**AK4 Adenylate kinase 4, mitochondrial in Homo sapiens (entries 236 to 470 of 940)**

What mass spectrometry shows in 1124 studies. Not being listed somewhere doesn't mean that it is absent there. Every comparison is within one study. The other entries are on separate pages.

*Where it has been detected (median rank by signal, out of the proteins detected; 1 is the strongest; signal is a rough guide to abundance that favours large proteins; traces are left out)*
- amniotic fluid cells [no. 850 of 2700 (1 study)]
- RKO cells [no. 1200 of 5600 (8 studies, middle half 920 to 1800)]
- lentoid bodies [no. 1500 of 8700 (1 study)]
- amygdala [no. 690 of 1700 (1 study)]
- MCF7-TR cells [no. 930 of 3100 (1 study)]
- keratinocytes [no. 1100 of 4100 (6 studies, 810 to 2500)]
- luminal progenitor cells [no. 1300 of 5800 (1 study)]
- H460 cells [no. 1200 of 4800 (2 studies, 690 to 1600)]
- KGN cells [no. 1100 of 4100 (3 studies, 990 to 2000)]
- brainstem [no. 1100 of 4000 (1 study)]
- Huh7 xenograft tumor (Homo sapiens with Mus musculus) [no. 1100 of 4400 (1 study)]
- activated CD4+ T cells [no. 990 of 3400 (1 study)]
- Caki-1 cells [no. 900 of 2800 (2 studies, 500 to 1300)]
- MDA-MB-231 cells [no. 1200 of 4800 (30 studies, middle half 970 to 1400)]
- hippocampal graft (Homo sapiens with Mus musculus) [no. 1500 of 7600 (1 study)]
- cortical organoids [no. 1200 of 4900 (3 studies, 940 to 1800)]
- prostate cancer organoids [no. 1400 of 7100 (1 study)]
- cervical squamous cell carcinoma cells [no. 1400 of 6300 (1 study)]
- tumor [no. 1400 of 6200 (1 study)]
- UM-UC-3 cells [no. 1100 of 4100 (2 studies, 1000 to 1200)]
- rectal cancer [no. 1100 of 4000 (1 study)]
- NCI-H292 cells [no. 780 of 2000 (1 study)]
- H4 cells [no. 1200 of 5100 (1 study)]
- SW1710 cells [no. 880 of 2500 (1 study)]
- HEK293 cells [no. 1400 of 6100 (43 studies, middle half 1100 to 1800)]
- iPSC-derived skeletal muscle cells [no. 600 of 1200 (1 study)]
- breast tumor [no. 1100 of 4100 (7 studies, 240 to 2500)]
- HEK293T cells [no. 1300 of 5500 (42 studies, middle half 1100 to 1700)]
- brain [no. 1200 of 4700 (5 studies, 740 to 1700)]
- MCF-7 cells [no. 1300 of 5600 (24 studies, middle half 1100 to 2000)]
- urothelial cells (Homo sapiens with BK polyomavirus) [no. 1500 of 7500 (1 study)]
- jejunal enteroids [no. 1500 of 6700 (1 study)]
- colon goblet cells [no. 1500 of 6800 (1 study)]
- HUVEC-CS cells [no. 1400 of 5900 (1 study)]
- myospheres [no. 890 of 2500 (1 study)]
- urothelial cells [no. 1600 of 7500 (1 study)]
- SW480 and SW620 cells [no. 1100 of 3700 (1 study)]
- N/TERT keratinocytes [no. 1200 of 4700 (1 study)]
- OKF6/TERT1 cells [no. 1200 of 4100 (1 study)]
- high-grade glioma [no. 1200 of 4600 (1 study)]
- U2OS cells [no. 1300 of 5200 (18 studies, middle half 1200 to 1900)]
- 293T cells [no. 1300 of 5400 (2 studies, 1200 to 1500)]
- neural progenitor cells [no. 1400 of 5700 (3 studies, 800 to 2800)]
- melanoma [no. 1400 of 6100 (2 studies, 95 to 2800)]
- MIA PaCa-2 cells [no. 1300 of 5200 (11 studies, middle half 1100 to 2000)]
- H1975 cells [no. 1000 of 3000 (1 study)]
- iPSC-derived neuronal cells [no. 1600 of 7600 (1 study)]
- SK-MEL-147 cells [no. 1700 of 8000 (1 study)]
- motor cortex [no. 1000 of 3000 (1 study)]
- MCF7 and T47D cells [no. 1600 of 7400 (1 study)]
- epidermis of skin equivalent [no. 1100 of 3700 (1 study)]
- AC16 cells (Homo sapiens with Severe acute respiratory syndrome coronavirus 2) [no. 1300 of 4400 (1 study)]
- stem cell-derived cerebral organoids [no. 1400 of 5600 (1 study)]
- AGS cells [no. 1400 of 5300 (3 studies, 1200 to 1900)]
- iPSC-derived midbrain dopaminergic neurons [no. 1600 of 6800 (2 studies, 940 to 2200)]
- placenta barrier model [no. 1600 of 7000 (1 study)]
- MDA-MB-468 cells [no. 1400 of 5600 (5 studies, 510 to 1600)]
- A549 cells (Homo sapiens with Influenza A virus) [no. 1600 of 7100 (4 studies, 920 to 3200)]
- Flp-In T-REx 293 cells [no. 1700 of 8300 (1 study)]
- esophagus [no. 1300 of 4600 (4 studies, 160 to 1800)]
- occipital cortex [no. 1200 of 3800 (1 study)]
- IGROV1 cells [no. 1400 of 5200 (1 study)]
- olfactory bulb [no. 1100 of 3000 (2 studies, 820 to 1300)]
- HCT-15 cells [no. 1500 of 5900 (2 studies, 1000 to 2000)]
- pancreatic cancer cell lines [no. 1200 of 3500 (1 study)]
- choroid plexus organoids [no. 1600 of 6300 (1 study)]
- pelvis bone marrow [no. 1500 of 5500 (1 study)]
- BxPC-3 cells [no. 1100 of 3300 (3 studies, 970 to 1100)]
- LUHMES cells [no. 1400 of 4700 (2 studies, 1200 to 1500)]
- H9 embryonic stem cells [no. 1300 of 4600 (1 study)]
- parietal cortex [no. 1200 of 3700 (1 study)]
- iPSC-derived cardiomyocyte differentiation culture [no. 1300 of 4400 (1 study)]
- nasal mucosa [no. 1300 of 4000 (1 study)]
- T cells [no. 1400 of 5100 (3 studies, 1100 to 2600)]
- colon [no. 1300 of 4400 (7 studies, 920 to 1900)]
- ACHN cells [no. 1200 of 3400 (1 study)]
- CHLA-266 cells [no. 1100 of 2700 (1 study)]
- 786-O cells [no. 950 of 2200 (1 study)]
- dentate gyrus [no. 1400 of 4900 (1 study)]
- IMR-32 cells [no. 1200 of 3200 (1 study)]
- prostate [no. 1400 of 4700 (2 studies, 810 to 2000)]
- exocrine pancreas parenchyma [no. 1600 of 5900 (1 study)]
- gastric cancer cell lines [no. 1800 of 7500 (1 study)]
- pancreatic stroma [no. 1500 of 5300 (1 study)]
- colon cancer cells [no. 1600 of 6100 (1 study)]
- T47D cells [no. 1300 of 4300 (8 studies, middle half 1100 to 1700)]
- mammary xenograft tumor (Homo sapiens with Mus musculus) [no. 1900 of 8100 (1 study)]
- HCT116 cells [no. 1500 of 5300 (33 studies, middle half 1200 to 1600)]
- GP2d cells [no. 1700 of 6700 (1 study)]
- HMEC-1 cells [no. 1200 of 3300 (1 study)]
- iPSC-derived astrocytes [no. 1700 of 6800 (4 studies, 940 to 2400)]
- iPSC-derived neural cells [no. 1900 of 8300 (1 study)]
- liver microtissues [no. 760 of 1300 (1 study)]
- NALM-6 cells [no. 1900 of 8100 (1 study)]
- SEM cells [no. 1900 of 8100 (1 study)]
- A549 cells (Homo sapiens with Simian adenovirus Y25 with Severe acute respiratory syndrome coronavirus 2) [no. 1700 of 6400 (1 study)]
- SW1990 cells [no. 1800 of 7000 (1 study)]
- ovarian clear cell carcinoma cells [no. 1700 of 6100 (1 study)]
- DU145 cells [no. 1700 of 6200 (2 studies, 930 to 2400)]
- pleura [no. 1600 of 5500 (1 study)]
- breast [no. 1600 of 5900 (3 studies, 1100 to 1900)]
- CD4+ T cells [no. 1900 of 7700 (2 studies, 1700 to 2000)]
- ERα-CALUX cells [no. 1500 of 4700 (1 study)]
- BEAS-2B cells [no. 1500 of 5100 (2 studies, 700 to 2300)]
- vertebra bone marrow [no. 1600 of 5400 (1 study)]
- LPS141 cells [no. 1700 of 6600 (1 study)]
- SNU-387 cells [no. 1700 of 6300 (2 studies, 540 to 2900)]
- THP-1 macrophages (Homo sapiens with Vaccinia virus) [no. 1800 of 7200 (1 study)]
- thoracic aorta [no. 1800 of 6800 (1 study)]
- RT-112 cells [no. 1100 of 2600 (1 study)]
- MDA-MB-436 cells [no. 870 of 1600 (1 study)]
- oral squamous cell carcinoma tissue [no. 890 of 1700 (1 study)]
- HMy2.C1R cells [no. 1900 of 7700 (1 study)]
- 143B cells [no. 1500 of 4500 (1 study)]
- UT-7 cells [no. 1700 of 5900 (1 study)]
- medulloblastoma tumor [no. 2000 of 8300 (1 study)]
- WI-38 cells [no. 1100 of 2500 (1 study)]
- CD8+ T cells [no. 1200 of 2900 (1 study)]
- colorectal adenoma [no. 1600 of 5200 (2 studies)]
- skull bone marrow [no. 1400 of 4300 (1 study)]
- A375R cells [no. 1700 of 5600 (1 study)]
- OE33 cells [no. 1600 of 5500 (1 study)]
- astrocytes [no. 1500 of 4800 (2 studies, 1200 to 1800)]
- bone marrow stromal stem cells [no. 1300 of 3700 (1 study)]
- colorectal cancer organoids [no. 1500 of 4600 (4 studies, 420 to 2000)]
- A375 cells [no. 1700 of 5900 (14 studies, middle half 1500 to 2200)]
- testis [no. 1700 of 5700 (1 study)]
- HGEK-16 gingival keratinocytes (Homo sapiens with Aggregatibacter aphrophilus) [no. 1300 of 3300 (1 study)]
- mobilized peripheral blood CD34+ cells [no. 2100 of 8300 (1 study)]
- pancreatic tumor epithelium [no. 1300 of 3200 (1 study)]
- bone marrow stromal cells [no. 1200 of 2800 (2 studies, 870 to 1500)]
- NUGC cells [no. 1100 of 2200 (1 study)]
- SKM-1 cells [no. 1800 of 6000 (1 study)]
- craniopharyngioma [no. 1400 of 3600 (1 study)]
- dermal fibroblasts [no. 1600 of 5000 (7 studies, 350 to 2100)]
- SCaBER cells [no. 1700 of 5400 (1 study)]
- cardiac fibroblasts [no. 1300 of 3200 (2 studies, 1000 to 1500)]
- melanoma tumor [no. 1200 of 2700 (1 study)]
- TEX cells [no. 1900 of 6800 (1 study)]
- midbrain organoids [no. 1800 of 6300 (1 study)]
- retina [no. 1500 of 4100 (2 studies, 1100 to 1800)]
- T24 cells [no. 1800 of 5700 (3 studies, 1700 to 2700)]
- lung adenocarcinoma cells [no. 2000 of 7100 (2 studies, 1400 to 2600)]
- A549-ACE2 cells (Homo sapiens with Severe acute respiratory syndrome coronavirus 2) [no. 1800 of 5700 (3 studies, 1300 to 3800)]
- SU-DIPGXIII cells [no. 1200 of 2600 (1 study)]
- RD cells (Homo sapiens with Enterovirus A71) [no. 1200 of 2600 (1 study)]
- BT-20 cells [no. 1800 of 6000 (2 studies, 1200 to 2500)]
- BT12 cells [no. 1100 of 2400 (1 study)]
- brainstem organoids [no. 1300 of 3000 (1 study)]
- macrophages [no. 1400 of 3600 (2 studies, 1100 to 1800)]
- T-REx-293 cells [no. 2000 of 7100 (2 studies, 1400 to 2600)]
- cardiac endothelial cells [no. 2200 of 8400 (1 study)]
- MelJuSo cells [no. 1700 of 5000 (2 studies, 1400 to 2000)]
- A549 cells [no. 1900 of 6500 (23 studies, middle half 1500 to 2900)]
- femoral artery [no. 1500 of 3600 (1 study)]
- Kasumi-1 cells [no. 1600 of 4500 (3 studies, 1400 to 1800)]
- meninges [no. 1300 of 2800 (2 studies, 1100 to 1500)]
- pancreatic tumor [no. 1700 of 5100 (4 studies, 1200 to 2400)]
- lung [no. 1900 of 5800 (5 studies, 1200 to 3400)]
- skin [no. 1500 of 3700 (7 studies, 290 to 2400)]
- HGEK-16 gingival keratinocytes [no. 1400 of 3100 (1 study)]
- triple-negative breast cancer cells [no. 1200 of 2300 (1 study)]
- alveolar type 2 epithelial cells [no. 1300 of 2600 (1 study)]
- RPMI 8226 cells [no. 1400 of 3200 (2 studies, 860 to 2000)]
- pancreatic duct-like organoids [no. 1800 of 5200 (2 studies, 1200 to 2400)]
- OCI-AML5 cells [no. 1900 of 5900 (1 study)]
- HPDE cells [no. 1300 of 2500 (1 study)]
- urothelial tumor cells [no. 1500 of 3700 (1 study)]
- medulloblastoma [no. 2200 of 7700 (2 studies, 1900 to 2500)]
- LGG275 astrocytoma cells [no. 1800 of 5300 (1 study)]
- transplanted colon organoids [no. 1700 of 4700 (1 study)]
- U251 cells [no. 2100 of 6600 (2 studies, 1100 to 3000)]
- kidney organoids [no. 1600 of 3800 (2 studies, 1400 to 1800)]
- PNT1A cells [no. 1800 of 5300 (1 study)]
- LOUCY cells [no. 1500 of 3600 (1 study)]
- A549-ACE2 cells [no. 1900 of 5700 (3 studies, 1300 to 3600)]
- NB4 cells [no. 2000 of 6000 (1 study)]
- SET-2 cells [no. 2000 of 5900 (1 study)]
- THP-1 cells [no. 2000 of 6000 (9 studies, middle half 1700 to 2800)]
- MOLT-4 cells [no. 2000 of 6100 (1 study)]
- intracellular in epithelial cells (Pseudomonas aeruginosa with Homo sapiens) [no. 1700 of 4200 (1 study)]
- colorectal tumor [no. 1600 of 4000 (5 studies, 1300 to 3200)]
- glioblastoma cells [no. 1800 of 5000 (6 studies, 500 to 2700)]
- infrarenal aorta [no. 1200 of 2300 (1 study)]
- dermis [no. 1300 of 2500 (2 studies, 990 to 1600)]
- Huh-7 Lunet cells [no. 1300 of 2700 (1 study)]
- OV231 cells [no. 2200 of 7200 (1 study)]
- dermal microvascular endothelial cells [no. 2100 of 6700 (2 studies, 780 to 3400)]
- iPS cells [no. 1600 of 3800 (4 studies, 1200 to 1900)]
- ES-2 cells [no. 1800 of 4800 (1 study)]
- stratum corneum [no. 1500 of 3500 (1 study)]
- CFPAC-1 cells [no. 1200 of 2200 (2 studies, 1200 to 1300)]
- telencephalic organoids [no. 2000 of 5900 (1 study)]
- trophectoderm stem cells [no. 1400 of 3000 (1 study)]
- head and neck squamous cell carcinoma tumor [no. 2500 of 9200 (1 study)]
- dental pulp stem cells [no. 1700 of 4400 (1 study)]
- HaCaT cells (Homo sapiens with Human alphaherpesvirus 1) [no. 2000 of 5800 (1 study)]
- OCI-AML2 cells [no. 1900 of 5200 (2 studies, 1500 to 2400)]
- SW620 cells [no. 2200 of 6700 (4 studies, 1400 to 3100)]
- lung endothelial cells [no. 2500 of 8500 (1 study)]
- HGEK-16 gingival keratinocytes (Homo sapiens with Aggregatibacter aphrophilus with Aggregatibacter actinomycetemcomitans) [no. 1500 of 3300 (1 study)]
- muscle-tendon tissue [no. 1500 of 3000 (1 study)]
- colon mucosa [no. 1500 of 3300 (3 studies, 1100 to 1600)]
- medulla oblongata [no. 1500 of 2900 (1 study)]
- monocytes [no. 1400 of 2800 (1 study)]
- OPM-2 cells [no. 2400 of 8100 (1 study)]
- iPSC-derived myoblasts [no. 2100 of 5700 (1 study)]
- pancreatic neuroendocrine neoplasm [no. 2300 of 7000 (1 study)]
- BT-474 cells [no. 2100 of 5800 (4 studies, 1300 to 2800)]
- T2 cells [no. 1900 of 4700 (1 study)]
- THP-1 macrophages [no. 2100 of 5600 (3 studies, 1400 to 3100)]
- skeletal muscle myotubes [no. 1600 of 3400 (2 studies, 1400 to 1900)]
- RH36 cells [no. 1800 of 4300 (1 study)]
- osteosarcoma cells [no. 2400 of 7100 (1 study)]
- WaGa cells (Homo sapiens with Merkel cell polyomavirus) [no. 1800 of 4200 (1 study)]
- MM6 cells [no. 2200 of 5900 (1 study)]
- KM12 cells [no. 2100 of 5500 (2 studies, 2000 to 2100)]
- PANC-1 and stellate cell co-culture [no. 1300 of 2000 (1 study)]
- oral squamous cell carcinoma [no. 1900 of 4600 (1 study)]
- AsPC-1 cells [no. 1900 of 4600 (2 studies, 1700 to 2100)]
- MKN45 cells [no. 1400 of 2400 (1 study)]
- Mono-Mac-6 cells [no. 2200 of 6000 (1 study)]
- iPSC-derived neurons [no. 2400 of 6800 (6 studies, 1200 to 4200)]
- H1792 cells [no. 1600 of 2900 (1 study)]
- JJN-3 cells [no. 2700 of 8400 (1 study)]
- Hs 578T cells [no. 2200 of 5600 (2 studies, 1800 to 2600)]
- HT-1080 cells [no. 2400 of 6600 (4 studies, 1900 to 3100)]
- endothelial colony forming cells [no. 2700 of 8300 (1 study)]
- MKL-1 cells (Homo sapiens with Merkel cell polyomavirus) [no. 1800 of 3900 (1 study)]
- K562 cells [no. 2300 of 6100 (21 studies, middle half 1700 to 2800)]
- iPSC-derived dopaminergic neurons [no. 2800 of 8800 (1 study)]
- KCNR cells [no. 2700 of 8700 (1 study)]
- CD4+ CAR-T cells [no. 2100 of 5100 (1 study)]
- HPAF-II cells [no. 1500 of 2700 (3 studies, 390 to 2000)]
- stem cell-derived islets [no. 2000 of 4700 (1 study)]